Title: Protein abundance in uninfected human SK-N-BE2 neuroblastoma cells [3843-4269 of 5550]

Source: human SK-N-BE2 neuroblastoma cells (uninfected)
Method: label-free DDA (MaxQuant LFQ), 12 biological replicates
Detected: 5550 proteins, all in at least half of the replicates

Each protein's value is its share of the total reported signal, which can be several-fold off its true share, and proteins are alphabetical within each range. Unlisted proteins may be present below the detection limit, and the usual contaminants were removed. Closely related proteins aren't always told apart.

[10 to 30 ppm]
AACS; AAMP; ABL2; ABRACL; ACSS1; ADAM9; AFG2B; AGPAT1; AKR1C1; AMDHD2; ANKS1A; APBA2; APBB1; APTX; ARAF; ARFGAP3; ARFGEF2.
ARL6IP4; ARMC10; ARMC8; ARPC1B; ARPIN; ARVCF; ASCC2; ASF1B; ATF2; ATG16L1; ATP9A; BAG5; BARD1; BCR; BGN; BOD1; BRCA1.
BRD8; BRI3BP; C11orf68; C19orf53; C8orf33; CACTIN; CBLL1; CBX4; CCDC22; CCDC50; CCDC90B; CCDC97; CCNL1; CD320; CD63; CDC42BPA; CDC42EP3.
CDC45; CDK5RAP1; CDK5RAP2; CDKAL1; CENPU; CEP97; CERS6; CETN2; CHCHD1; CHMP3; CHMP4A; CHRAC1; CHUK; CIAO3; CKAP2; CLCN3; CLIP1.
CLK3; CMC2; CNOT7; COG4; COG7; COTL1; COX7A2L; CPNE8; CPT1A; CRIPT; CSNK1G2; CTDP1; CUSTOS; CUTC; CWC25; CXADR; CYTH1.
DCAF1; DCUN1D1; DDB2; DDHD2; DERPC; DLGAP4; DNAAF10; DNASE2; DNPEP; DPH1; DSCC1; DVL2; DYRK1A; EBF3; ECE1; ECT2; EIF4ENIF1.
EME1; ENDOD1; ENG; EPDR1; EPHB2; EPN1; ERCC4; ERCC6L; ERGIC2; ETNK1; EXTL2; EXTL3; FADD; FAM169A; FAM171A2; FASTKD1; FBLN1.
FBXO30; FDX1; FNBP1; FOXJ3; FYN; FYTTD1; G6PC3; GABARAP/GABARAPL1; GEMIN2; GEMIN6; GEN1; GFUS; GLA; GLB1; GLIPR2; GLMN; GMIP.
GMPPA; GNB4; GNG4; GNPDA2; GPATCH11; GPD1L; GPSM2; GSTA4; GSTK1; GTSE1; GUCY1B1; H2BC26; H3BN98 (40S ribosomal protein S15a); HDAC6; HECTD4; HEXIM1; HGH1.
HINT3; HIP1; HIRA; HMCES; HMGN3; HMGN4; HS2ST1; HSDL2; ICMT; ING4; IPO13; ISCU; ISOC2; ITCH; ITGAV; ITSN1; KANSL1.
KANSL3; KATNA1; KCMF1; KCTD3; KDM5A; KDM5C; KIF1B; KIF3A; KMT2C; KNSTRN; KYAT1; LGALS3; LIG1; LPCAT2; LPCAT3; LRRC41; LSM12.
LUM; LYRM7; MAEA; MAGED1; MAIP1; MALSU1; MAN2B1; MAP3K20; MAP6; MAP7; MAP7D2; MAPK14; MAPKAPK2; MASTL; MAU2; MBNL2; MEAF6.
MED29; METTL14; MGAT2; MICAL1; MIS12; MLST8; MMGT1; MNAT1; MPDZ; MRPL35; MRPL54; MRTFB; MTR; MTSS1; MTUS1; MYO18A; NAA20.
NACAD; NAGA; NAGLU; NAPG; NCDN; NCOA2; NCOA6; NCOR2; NDRG4; NDUFA11; NDUFA3; NDUFB6; NECTIN1; NEDD1; NF2; NHEJ1; NIPSNAP3A.
NOA1; NOB1; NPAT; NPTN; NRF1; NSD1; NUDT19; NUDT2; ORC6; ORMDL1; OSBPL11; OSGEP; PALM; PALM2AKAP2; PAXIP1; PCBP3; PCGF2.
PCID2; PCLAF; PCOLCE; PDE6D; PDIA5; PGAM2; PHF10; PHF8; PHKB; PICK1; PIH1D1; PIP4K2C; PIP4P2; PKN2; PLEKHA6; PMF1; POGK.
POU2F1/POU2F3; PPM1L; PPP1R11; PPP1R18; PPP2R5C; PPP4R3B; PRKACA; PRUNE1; PRUNE2; PSMG2; PSMG3; PTDSS2; PTGR2; PTPN12; PTPN9; PTPRS; PYGL.
QRICH1; RAB11FIP1; RAB5B; RAB9A; RALGAPA1; RAMAC; RANBP6; RBBP9; RBM45; RCOR3; REEP4; RETREG3; RFX5; RNASEH2C; RNF113A; RNF169; RNF7.
RP2; RPE; RPIA; RPL26L1; RPP38; RPTOR; RPUSD4; RSRC1; RTF2; RTN4IP1; RUFY3; RXRB; S100A10; SALL2; SAR1B; SCAMP2; SCNM1.
SCO2; SDF2L1; SDHAF4; SDHC; SENP1; SEPTIN8; SETD3; SGTB; SH3PXD2B; SHC1; SHCBP1; SINHCAF; SIRT1; SIX3; SLC25A25; SLC25A32; SLC27A4.
SLC29A1; SLC35F6; SLC39A6; SLC39A7; SLX9; SMAP1; SMG8; SMN1; SMPD3; SNRNP27; SNX17; SP1; SPECC1L; SPNS1; SPTY2D1; SRPK2; SRSF12.
SSU72; STK38; STK38L; STK4; STRIP1; STX4; STX6; STX8; STXBP3; SURF2; SYF2; SYT11; TAB1; TAF1; TAF1A; TAF9B; TAMM41.
TBC1D24; TCEAL3/TCEAL5/TCEAL6; TGOLN2; THADA; THAP11; THSD7A; THUMPD3; TIAM1; TIMM23/TIMM23B; TJP2; TLE4; TLE5; TMED8; TMEM263; TMEM30A; TOE1; TONSL.
TRABD; TRIM46; TRIP11; TTC8; TTC9C; UAP1L1; UBE2H; UBL7; UBR2; UBXN6; UIMC1; UNC5C; UQCR10; VAMP2; VAMP7; VKORC1L1; VPS18.
VPS33A; VPS35L; VPS8; WASH3P/WASH2P/WASH6P/…; WDFY1; WDR89; WFS1; XPC; XPO4; XPR1; YIPF3; ZBTB21; ZC3H7A; ZCCHC17; ZCCHC3; ZCRB1; ZGPAT.
ZMYND11; ZNF281.